# MIX23 – Mitochondrial intermembrane space cysteine motif-containing protein MIX23, Saccharomyces cerevisiae

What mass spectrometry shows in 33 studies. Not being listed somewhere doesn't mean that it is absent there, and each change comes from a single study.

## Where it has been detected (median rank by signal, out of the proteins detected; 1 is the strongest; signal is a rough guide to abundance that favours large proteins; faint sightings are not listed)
- cultured cells [rank 1900 of 3900 (27 studies, middle half 1400 to 2300)]

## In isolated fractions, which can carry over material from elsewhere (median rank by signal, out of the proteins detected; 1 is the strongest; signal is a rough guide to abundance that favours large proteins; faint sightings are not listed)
- cultured cells, mitochondria [rank 610 of 3500 (2 studies, 600 to 620)]

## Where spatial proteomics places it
- mitochondrion [yeast cells]

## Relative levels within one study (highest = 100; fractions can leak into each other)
- fractions of cultured cells: 30 kDa filter retentate 100, 50 kDa filter retentate 59, 100 kDa filter retentate 37

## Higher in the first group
- wild-type Saccharomyces cerevisiae cells grown in SCD medium | tunicamycin (4 h) vs untreated | 1.7× (n=4)
- glucose-limited chemostat cultures of Saccharomyces cerevisiae CEN.PK113-7D | two-compartment scale-down system with glucose gradients vs single well-mixed chemostat | 1.6× (n=18)
- clarified lysate of Saccharomyces cerevisiae BY4742 cells from log-phase culture | desiccated and rehydrated soluble fraction vs total lysate | 1.6× (n=3)

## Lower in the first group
- Saccharomyces cerevisiae chemostat cultures at dilution rate 0.2 per hour | nitrogen limitation (C/N 30) vs carbon limitation | 1.4× (n=2)
- Saccharomyces cerevisiae chemostat cultures at dilution rate 0.2 per hour | nitrogen limitation (C/N 50) vs carbon limitation | 1.5× (n=2)
- Saccharomyces cerevisiae chemostat cultures at dilution rate 0.2 per hour | nitrogen limitation (C/N 115) vs carbon limitation | 1.9× (n=2)
- whole-cell homogenate of Saccharomyces cerevisiae (strain SSY122) cells grown in SCD medium | 8 mM DTT (2 h) vs untreated | quantified only in untreated (n=3)

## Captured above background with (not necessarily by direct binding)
- anti-ALFA pull-downs from isolated mitochondria of Saccharomyces cerevisiae W303 strains | Phb1-ALFA pull-down vs untagged wild type, both treated with DSG | quantified only in Phb1 DSG (n=5)